**8-HETrE**

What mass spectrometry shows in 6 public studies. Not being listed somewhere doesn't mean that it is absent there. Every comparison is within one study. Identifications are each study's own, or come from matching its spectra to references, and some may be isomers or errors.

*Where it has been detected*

blood plasma (Homo sapiens); 3 studies
blood serum (Mus musculus); 3 studies
colon (Rattus norvegicus); 1 study
blood plasma (Rattus norvegicus); 1 study

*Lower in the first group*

EPA-FFA vs control diet [tumor-adjacent normal colon of male F344 Pirc rats]: 2.5x (n=7)
high-dose TP-252 plus naproxen vs control diet [tumor-adjacent normal colon of male F344 Pirc rats]: 2.1x (n=7)